**Glycine max Flavonoid 3'-monooxygenase (GLYMA_16G008600)**

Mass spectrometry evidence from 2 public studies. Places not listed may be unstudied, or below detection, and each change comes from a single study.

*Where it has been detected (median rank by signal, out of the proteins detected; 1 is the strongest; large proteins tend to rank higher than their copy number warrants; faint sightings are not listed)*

- root | #1500 of 5500 (1 study)
- leaf | #2600 of 7200 (1 study)

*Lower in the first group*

- flooding (2 days) vs non-flooded, in wild type — roots including hypocotyl of 4-day-old soybean seedlings, cultivar Enrei — 3.4-fold (n=3)
- flooding (2 days) vs non-flooded, in mutant line — roots including hypocotyl of 4-day-old soybean seedlings, flooding-tolerant mutant line — 2.6-fold (n=3)